**I79_010006 Annexin, Cricetulus griseus [G3HHA9]**

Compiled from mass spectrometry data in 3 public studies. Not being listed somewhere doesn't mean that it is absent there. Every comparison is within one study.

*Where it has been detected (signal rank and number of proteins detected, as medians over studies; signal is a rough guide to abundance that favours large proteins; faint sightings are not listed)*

V79 cells: no. 280 of 2200 (1 study)
CHO cells: no. 780 of 1100 (1 study)

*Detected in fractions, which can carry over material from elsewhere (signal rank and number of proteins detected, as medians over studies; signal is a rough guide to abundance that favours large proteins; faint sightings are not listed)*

CHO cells, subcellular fractions pooled: no. 570 of 4600 (1 study)

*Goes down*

concentrated feed (hyperosmolality) vs control medium addition, day 8 [CHO DP-12 cells in fed-batch suspension culture, day 8]: 1.7-fold (n=4)